Title: Proteins in urine from human control subjects in a type 2 diabetic nephropathy study [1-270 of 1083]

Urine was collected from control subjects enrolled alongside patients with type 2 diabetic nephropathy, the kidney damage that develops in long-standing type 2 diabetes and is a leading cause of kidney failure. The urine was concentrated on a 3 kDa filter, its proteins were precipitated and digested with trypsin, and the peptides were measured by label-free mass spectrometry.

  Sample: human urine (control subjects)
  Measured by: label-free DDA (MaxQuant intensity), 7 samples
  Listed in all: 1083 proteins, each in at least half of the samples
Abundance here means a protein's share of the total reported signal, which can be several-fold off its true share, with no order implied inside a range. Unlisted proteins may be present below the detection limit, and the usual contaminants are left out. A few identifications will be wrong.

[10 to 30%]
{"Gene": "ALB", "Protein name": "Albumin"}
{"Gene": "AMBP", "Protein name": "Protein AMBP"}

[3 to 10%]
{"Symbol": "APOD", "Protein name": "Apolipoprotein D"}
{"Symbol": "KNG1", "Protein name": "Kininogen-1"}
{"Symbol": "UMOD", "Protein name": "Uromodulin"}

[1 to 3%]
{"Gene name": "AZGP1", "Protein": "Zinc-alpha-2-glycoprotein"}
{"Gene name": "CD59", "Protein": "CD59 glycoprotein"}
{"Gene name": "CDH1", "Protein": "Cadherin-1"}
{"Gene name": "HSPG2", "Protein": "Basement membrane-specific heparan sulfate proteoglycan core protein"}
{"Gene name": "IGHG1", "Protein": ""}
{"Gene name": "IGKV3-11", "Protein": ""}
{"Gene name": "PIK3IP1", "Protein": "Phosphoinositide-3-kinase-interacting protein 1"}
{"Gene name": "PTGDS", "Protein": "Prostaglandin-H2 D-isomerase"}
{"Gene name": "RNASE1", "Protein": "Ribonuclease pancreatic"}
{"Gene name": "SPP1", "Protein": "Osteopontin"}

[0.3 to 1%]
{"Symbol": "AHSG", "Protein": "Alpha-2-HS-glycoprotein"}
{"Symbol": "AMY2A", "Protein": "Pancreatic alpha-amylase"}
{"Symbol": "APOH", "Protein": "Beta-2-glycoprotein 1"}
{"Symbol": "AXL", "Protein": "Tyrosine-protein kinase receptor UFO"}
{"Symbol": "B2M", "Protein": "Beta-2-microglobulin"}
{"Symbol": "CD44", "Protein": "CD44 antigen"}
{"Symbol": "CD55", "Protein": "Complement decay-accelerating factor"}
{"Symbol": "CDH13", "Protein": "Cadherin-13"}
{"Symbol": "F2", "Protein": "Prothrombin"}
{"Symbol": "FN1", "Protein": "Fibronectin"}
{"Symbol": "GM2A", "Protein": "Ganglioside GM2 activator"}
{"Symbol": "IGHG2", "Protein": "Immunoglobulin heavy constant gamma 2"}
{"Symbol": "IGKV3-20", "Protein": "Immunoglobulin kappa variable 3-20"}
{"Symbol": "IGLL5", "Protein": ""}
{"Symbol": "KLK1", "Protein": "Kallikrein-1"}
{"Symbol": "MASP2", "Protein": "Mannan-binding lectin serine protease 2"}
{"Symbol": "ORM1", "Protein": "Alpha-1-acid glycoprotein 1"}
{"Symbol": "ORM2", "Protein": "Alpha-1-acid glycoprotein 2"}
{"Symbol": "REG1A", "Protein": "Lithostathine-1-alpha"}
{"Symbol": "RNASE2", "Protein": "Non-secretory ribonuclease"}
{"Symbol": "SERPINA1", "Protein": "Alpha-1-antitrypsin"}
{"Symbol": "SERPINA3", "Protein": "Alpha-1-antichymotrypsin"}
{"Symbol": "TFF2", "Protein": "Trefoil factor 2"}
{"Symbol": "VMO1", "Protein": "Vitelline membrane outer layer protein 1 homolog"}
{"Symbol": "WFDC2", "Protein": "WAP four-disulfide core domain protein 2"}

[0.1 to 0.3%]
{"Gene": "A00001", "Description": ""}
{"Gene": "BTN2A2", "Description": "Butyrophilin subfamily 2 member A2"}
{"Gene": "CADM1", "Description": "Cell adhesion molecule 1"}
{"Gene": "CADM4", "Description": "Cell adhesion molecule 4"}
{"Gene": "CD248", "Description": "Endosialin"}
{"Gene": "CD27", "Description": "CD27 antigen"}
{"Gene": "CD300LG", "Description": "CMRF35-like molecule 9"}
{"Gene": "CDH2", "Description": "Cadherin-2"}
{"Gene": "COL12A1", "Description": "Collagen alpha-1(XII) chain"}
{"Gene": "CSF1", "Description": "Macrophage colony-stimulating factor 1"}
{"Gene": "CST3", "Description": "Cystatin-C"}
{"Gene": "CST6", "Description": "Cystatin-M"}
{"Gene": "CTBS", "Description": "Di-N-acetylchitobiase"}
{"Gene": "CTSB", "Description": "Cathepsin B"}
{"Gene": "DNASE1", "Description": "Deoxyribonuclease-1"}
{"Gene": "EFEMP1", "Description": "EGF-containing fibulin-like extracellular matrix protein 1"}
{"Gene": "EGF", "Description": "Pro-epidermal growth factor"}
{"Gene": "FBN1", "Description": "Fibrillin-1"}
{"Gene": "FLNA", "Description": "Filamin-A"}
{"Gene": "GAA", "Description": "Lysosomal alpha-glucosidase"}
{"Gene": "GOLM1", "Description": "Golgi membrane protein 1"}
{"Gene": "GSN", "Description": "Gelsolin"}
{"Gene": "HAVCR2", "Description": "Hepatitis A virus cellular receptor 2"}
{"Gene": "HMCN1", "Description": "Hemicentin-1"}
{"Gene": "IGFBP7", "Description": "Insulin-like growth factor-binding protein 7"}
{"Gene": "IGHA1", "Description": "Immunoglobulin heavy constant alpha 1"}
{"Gene": "IGHG3", "Description": "Immunoglobulin heavy constant gamma 3"}
{"Gene": "IGKV1-27", "Description": "Immunoglobulin kappa variable 1-27"}
{"Gene": "IGKV1-33", "Description": "Immunoglobulin kappa variable 1-33"}
{"Gene": "IGKV2-28/IGKV2D-28", "Description": "Immunoglobulin kappa variable 2-28"}
{"Gene": "IGKV2D-29", "Description": "Immunoglobulin kappa variable 2D-29"}
{"Gene": "IGLC2/IGLC3", "Description": "Immunoglobulin lambda constant 2"}
{"Gene": "IGLV3-21", "Description": "Immunoglobulin lambda variable 3-21"}
{"Gene": "IL18BP", "Description": "Interleukin-18-binding protein"}
{"Gene": "LAIR1", "Description": "Leukocyte-associated immunoglobulin-like receptor 1"}
{"Gene": "LAMP1", "Description": "Lysosome-associated membrane glycoprotein 1"}
{"Gene": "LAMP2", "Description": "Lysosome-associated membrane glycoprotein 2"}
{"Gene": "LGALS3BP", "Description": "Galectin-3-binding protein"}
{"Gene": "LMAN2", "Description": "Vesicular integral-membrane protein VIP36"}
{"Gene": "LRP2", "Description": "Low-density lipoprotein receptor-related protein 2"}
{"Gene": "LYVE1", "Description": "Lymphatic vessel endothelial hyaluronic acid receptor 1"}
{"Gene": "MGAM", "Description": "Maltase-glucoamylase"}
{"Gene": "NPC2", "Description": "NPC intracellular cholesterol transporter 2"}
{"Gene": "PGA3/PGA5/PGA4", "Description": "Pepsin A-3"}
{"Gene": "PIGR", "Description": "Polymeric immunoglobulin receptor"}
{"Gene": "PLG", "Description": "Plasminogen"}
{"Gene": "PSAP", "Description": "Prosaposin"}
{"Gene": "PVR", "Description": "Poliovirus receptor"}
{"Gene": "QSOX1", "Description": "Sulfhydryl oxidase 1"}
{"Gene": "RBP4", "Description": "Retinol-binding protein 4"}
{"Gene": "ROBO4", "Description": "Roundabout homolog 4"}
{"Gene": "SCGB1A1", "Description": "Uteroglobin"}
{"Gene": "SECTM1", "Description": "Secreted and transmembrane protein 1"}
{"Gene": "SERPINA5", "Description": "Plasma serine protease inhibitor"}
{"Gene": "SERPING1", "Description": "Plasma protease C1 inhibitor"}
{"Gene": "SIRPA", "Description": "Tyrosine-protein phosphatase non-receptor type substrate 1"}
{"Gene": "SLURP1", "Description": "Secreted Ly-6/uPAR-related protein 1"}
{"Gene": "TNXB", "Description": "Tenascin-X"}
{"Gene": "UBC", "Description": "Ubiquitin-60S ribosomal protein L40"}
{"Gene": "VTN", "Description": "Vitronectin"}

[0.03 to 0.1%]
{"Symbol": "ACAN", "Protein name": "Aggrecan core protein"}
{"Symbol": "ACTB", "Protein name": "Actin, cytoplasmic 1"}
{"Symbol": "ACVR1B", "Protein name": "Activin receptor type-1B"}
{"Symbol": "AFM", "Protein name": "Afamin"}
{"Symbol": "AMY2B", "Protein name": "Alpha-amylase 2B"}
{"Symbol": "ANPEP", "Protein name": "Aminopeptidase N"}
{"Symbol": "APP", "Protein name": "Amyloid-beta precursor protein"}
{"Symbol": "ARSA", "Protein name": "Arylsulfatase A"}
{"Symbol": "ATRN", "Protein name": "Attractin"}
{"Symbol": "BCAN", "Protein name": "Brevican core protein"}
{"Symbol": "BTD", "Protein name": "Biotinidase"}
{"Symbol": "C1RL", "Protein name": "Complement C1r subcomponent-like protein"}
{"Symbol": "C3", "Protein name": "Complement C3"}
{"Symbol": "C4A", "Protein name": "Complement C4-A"}
{"Symbol": "C7", "Protein name": "Complement component C7"}
{"Symbol": "CALM2", "Protein name": "Calmodulin"}
{"Symbol": "CCN3", "Protein name": "CCN family member 3"}
{"Symbol": "CD14", "Protein name": "Monocyte differentiation antigen CD14"}
{"Symbol": "CD276", "Protein name": "CD276 antigen"}
{"Symbol": "CD84", "Protein name": "SLAM family member 5"}
{"Symbol": "CDC5L", "Protein name": "Cell division cycle 5-like protein"}
{"Symbol": "CDH11", "Protein name": "Cadherin-11"}
{"Symbol": "CDH6", "Protein name": "Cadherin-6"}
{"Symbol": "CDHR2", "Protein name": "Cadherin-related family member 2"}
{"Symbol": "CEACAM8", "Protein name": "Cell adhesion molecule CEACAM8"}
{"Symbol": "CLEC3B", "Protein name": "Tetranectin"}
{"Symbol": "CLU", "Protein name": "Clusterin"}
{"Symbol": "CNTFR", "Protein name": "Ciliary neurotrophic factor receptor subunit alpha"}
{"Symbol": "COL15A1", "Protein name": "Collagen alpha-1(XV) chain"}
{"Symbol": "COL6A1", "Protein name": "Collagen alpha-1(VI) chain"}
{"Symbol": "COL6A3", "Protein name": "Collagen alpha-3(VI) chain"}
{"Symbol": "COLEC12", "Protein name": "Collectin-12"}
{"Symbol": "CPM", "Protein name": "Carboxypeptidase M"}
{"Symbol": "CREB3L3", "Protein name": "Cyclic AMP-responsive element-binding protein 3-like protein 3"}
{"Symbol": "CST4", "Protein name": "Cystatin-S"}
{"Symbol": "CUBN", "Protein name": "Cubilin"}
{"Symbol": "DLK1", "Protein name": "Protein delta homolog 1"}
{"Symbol": "DLST", "Protein name": "Dihydrolipoyllysine-residue succinyltransferase component of 2-oxoglutarate dehydrogenase complex, mitochondrial"}
{"Symbol": "DSC2", "Protein name": "Desmocollin-2"}
{"Symbol": "EFNB1", "Protein name": "Ephrin-B1"}
{"Symbol": "ESAM", "Protein name": "Endothelial cell-selective adhesion molecule"}
{"Symbol": "FBLN2", "Protein name": "Fibulin-2"}
{"Symbol": "FCGBP", "Protein name": "IgGFc-binding protein"}
{"Symbol": "FCGR3A", "Protein name": "Low affinity immunoglobulin gamma Fc region receptor III-A"}
{"Symbol": "FCGR3B", "Protein name": "Low affinity immunoglobulin gamma Fc region receptor III-B"}
{"Symbol": "FGA", "Protein name": "Fibrinogen alpha chain"}
{"Symbol": "GC", "Protein name": "Vitamin D-binding protein"}
{"Symbol": "GGH", "Protein name": "Gamma-glutamyl hydrolase"}
{"Symbol": "GPRC5C", "Protein name": "G-protein coupled receptor family C group 5 member C"}
{"Symbol": "GUCA2A", "Protein name": "Guanylin"}
{"Symbol": "GUSB", "Protein name": "Beta-glucuronidase"}
{"Symbol": "HEG1", "Protein name": "Protein HEG homolog 1"}
{"Symbol": "HEXA", "Protein name": "Beta-hexosaminidase subunit alpha"}
{"Symbol": "HEXB", "Protein name": "Beta-hexosaminidase subunit beta"}
{"Symbol": "HPX", "Protein name": "Hemopexin"}
{"Symbol": "ICAM2", "Protein name": "Intercellular adhesion molecule 2"}
{"Symbol": "ICOSLG", "Protein name": "ICOS ligand"}
{"Symbol": "IGHM", "Protein name": "Immunoglobulin heavy constant mu"}
{"Symbol": "IGKV4-1", "Protein name": "Immunoglobulin kappa variable 4-1"}
{"Symbol": "IGSF8", "Protein name": "Immunoglobulin superfamily member 8"}
{"Symbol": "IL6ST", "Protein name": "Interleukin-6 receptor subunit beta"}
{"Symbol": "INAFM2", "Protein name": "Putative transmembrane protein INAFM2"}
{"Symbol": "ITIH4", "Protein name": "Inter-alpha-trypsin inhibitor heavy chain H4"}
{"Symbol": "LCN2", "Protein name": "Neutrophil gelatinase-associated lipocalin"}
{"Symbol": "LPA", "Protein name": "Apolipoprotein(a)"}
{"Symbol": "LTBP2", "Protein name": "Latent-transforming growth factor beta-binding protein 2"}
{"Symbol": "MCAM", "Protein name": "Cell surface glycoprotein MUC18"}
{"Symbol": "MIEN1", "Protein name": "Migration and invasion enhancer 1"}
{"Symbol": "MMRN1", "Protein name": "Multimerin-1"}
{"Symbol": "MUC1", "Protein name": "Mucin-1"}
{"Symbol": "MUCL1", "Protein name": "Mucin-like protein 1"}
{"Symbol": "NCAM1", "Protein name": "Neural cell adhesion molecule 1"}
{"Symbol": "NECTIN2", "Protein name": "Nectin-2"}
{"Symbol": "NECTIN4", "Protein name": "Nectin-4"}
{"Symbol": "NEGR1", "Protein name": "Neuronal growth regulator 1"}
{"Symbol": "NEO1", "Protein name": "Neogenin"}
{"Symbol": "NGFR", "Protein name": "Tumor necrosis factor receptor superfamily member 16"}
{"Symbol": "NID1", "Protein name": "Nidogen-1"}
{"Symbol": "OPCML", "Protein name": "Opioid-binding protein/cell adhesion molecule"}
{"Symbol": "OSCAR", "Protein name": "Osteoclast associated Ig-like receptor"}
{"Symbol": "PDGFRB", "Protein name": "Platelet-derived growth factor receptor beta"}
{"Symbol": "PGLYRP1", "Protein name": "Peptidoglycan recognition protein 1"}
{"Symbol": "PI16", "Protein name": "Peptidase inhibitor 16"}
{"Symbol": "PRNP", "Protein name": "Major prion protein"}
{"Symbol": "PROCR", "Protein name": "Endothelial protein C receptor"}
{"Symbol": "PRSS8", "Protein name": "Prostasin"}
{"Symbol": "PSCA", "Protein name": "Prostate stem cell antigen"}
{"Symbol": "PTPRJ", "Protein name": "Receptor-type tyrosine-protein phosphatase eta"}
{"Symbol": "QPCT", "Protein name": "Glutaminyl-peptide cyclotransferase"}
{"Symbol": "S100A9", "Protein name": "Protein S100-A9"}
{"Symbol": "SDC1", "Protein name": "Syndecan-1"}
{"Symbol": "SDC4", "Protein name": "Syndecan-4"}
{"Symbol": "SELENBP1", "Protein name": "Methanethiol oxidase"}
{"Symbol": "SERPINA6", "Protein name": "Corticosteroid-binding globulin"}
{"Symbol": "SERPINA7", "Protein name": "Thyroxine-binding globulin"}
{"Symbol": "SERPINC1", "Protein name": "Antithrombin-III"}
{"Symbol": "SH3BGRL3", "Protein name": "SH3 domain-binding glutamic acid-rich-like protein 3"}
{"Symbol": "SHISA5", "Protein name": "Protein shisa-5"}
{"Symbol": "SIRPB1", "Protein name": "Signal-regulatory protein beta-1"}
{"Symbol": "SPARCL1", "Protein name": "SPARC-like protein 1"}
{"Symbol": "SPINK1", "Protein name": "Serine protease inhibitor Kazal-type 1"}
{"Symbol": "SPINT2", "Protein name": "Kunitz-type protease inhibitor 2"}
{"Symbol": "SULF2", "Protein name": "Extracellular sulfatase Sulf-2"}
{"Symbol": "SUSD5", "Protein name": "Sushi domain-containing protein 5"}
{"Symbol": "TF", "Protein name": "Serotransferrin"}
{"Symbol": "TFF3", "Protein name": "Trefoil factor 3"}
{"Symbol": "TNC", "Protein name": "Tenascin"}
{"Symbol": "TNFRSF14", "Protein name": "Tumor necrosis factor receptor superfamily member 14"}
{"Symbol": "TNFRSF1B", "Protein name": "Tumor necrosis factor receptor superfamily member 1B"}
{"Symbol": "TWSG1", "Protein name": "Twisted gastrulation protein homolog 1"}
{"Symbol": "VASN", "Protein name": "Vasorin"}
{"Symbol": "VCAM1", "Protein name": "Vascular cell adhesion protein 1"}

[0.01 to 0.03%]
{"Gene": "A1BG", "Description": "Alpha-1B-glycoprotein"}
{"Gene": "A2M", "Description": "Alpha-2-macroglobulin"}
{"Gene": "AGRN", "Description": "Agrin"}
{"Gene": "APOA4", "Description": "Apolipoprotein A-IV"}
{"Gene": "ASAH1", "Description": "Acid ceramidase"}
{"Gene": "C11orf54", "Description": "Ester hydrolase C11orf54"}
{"Gene": "CD300A", "Description": "CMRF35-like molecule 8"}
{"Gene": "CD320", "Description": "CD320 antigen"}
{"Gene": "CD7", "Description": "T-cell antigen CD7"}
{"Gene": "CHGA", "Description": "Chromogranin-A"}
{"Gene": "CLEC4G", "Description": "C-type lectin domain family 4 member G"}
{"Gene": "CNTN1", "Description": "Contactin-1"}
{"Gene": "COL18A1", "Description": "Collagen alpha-1(XVIII) chain"}
{"Gene": "COL6A2", "Description": "Collagen alpha-2(VI) chain"}
{"Gene": "COMP", "Description": "Cartilage oligomeric matrix protein"}
{"Gene": "CPQ", "Description": "Carboxypeptidase Q"}
{"Gene": "CTSC", "Description": "Dipeptidyl peptidase 1"}
{"Gene": "CTSD", "Description": "Cathepsin D"}
{"Gene": "DBI", "Description": "Acyl-CoA-binding protein"}
{"Gene": "DPT", "Description": "Dermatopontin"}
{"Gene": "ENDOD1", "Description": "Endonuclease domain-containing 1 protein"}
{"Gene": "EPHB4", "Description": "Ephrin type-B receptor 4"}
{"Gene": "FBLN1", "Description": "Fibulin-1"}
{"Gene": "FLNC", "Description": "Filamin-C"}
{"Gene": "GALNS", "Description": "N-acetylgalactosamine-6-sulfatase"}
{"Gene": "GP6", "Description": "Platelet glycoprotein VI"}
{"Gene": "GPX3", "Description": "Glutathione peroxidase 3"}
{"Gene": "GSTA2", "Description": "Glutathione S-transferase A2"}
{"Gene": "HMCN2", "Description": "Hemicentin-2"}
{"Gene": "HP", "Description": "Haptoglobin"}
{"Gene": "IGFLR1", "Description": "IGF-like family receptor 1"}
{"Gene": "IGHG4", "Description": "Immunoglobulin heavy constant gamma 4"}
{"Gene": "IGHV3-72", "Description": "Immunoglobulin heavy variable 3-72"}
{"Gene": "IGKC", "Description": "Immunoglobulin kappa constant"}
{"Gene": "IGKV1-5", "Description": "Immunoglobulin kappa variable 1-5"}
{"Gene": "JCHAIN", "Description": "Immunoglobulin J chain"}
{"Gene": "KIAA0319L", "Description": "Dyslexia-associated protein KIAA0319-like protein"}
{"Gene": "KIRREL1", "Description": "Kin of IRRE-like protein 1"}
{"Gene": "KLK3", "Description": "Prostate-specific antigen"}
{"Gene": "LAMC1", "Description": "Laminin subunit gamma-1"}
{"Gene": "LAYN", "Description": "Layilin"}
{"Gene": "LTBP4", "Description": "Latent-transforming growth factor beta-binding protein 4"}
{"Gene": "LY6D", "Description": "Lymphocyte antigen 6D"}
{"Gene": "MADCAM1", "Description": "Mucosal addressin cell adhesion molecule 1"}
{"Gene": "MMRN2", "Description": "Multimerin-2"}
{"Gene": "MUC20", "Description": "Mucin-20"}
{"Gene": "NTM", "Description": "Neurotrimin"}
{"Gene": "NUTF2", "Description": "Nuclear transport factor 2"}
{"Gene": "PCDH1", "Description": "Protocadherin-1"}
{"Gene": "PODXL", "Description": "Podocalyxin"}
{"Gene": "PTPRS", "Description": "Receptor-type tyrosine-protein phosphatase S"}
{"Gene": "ROR1", "Description": "Inactive tyrosine-protein kinase transmembrane receptor ROR1"}
{"Gene": "S100A8", "Description": "Protein S100-A8"}
{"Gene": "TGOLN2", "Description": "Trans-Golgi network integral membrane protein 2"}
{"Gene": "TTN", "Description": "Titin"}
{"Gene": "TTR", "Description": "Transthyretin"}
{"Gene": "TXN", "Description": "Thioredoxin"}
{"Gene": "ZG16B", "Description": "Pancreatic adenocarcinoma up-regulated factor"}

Albumin and protein AMBP, the precursor of alpha-1-microglobulin and bikunin, lead the list, followed by uromodulin, which is made by the thick ascending limb of the kidney tubule. Filtered plasma proteins (kininogen-1, orosomucoids, alpha-1-antitrypsin, immunoglobulins) sit alongside proteins shed from the urinary tract, such as CD59, cadherin-1, CD44 and the endocytic receptor megalin (LRP2). Pancreatic amylase and pepsinogen A are normal urinary constituents that pass from the blood.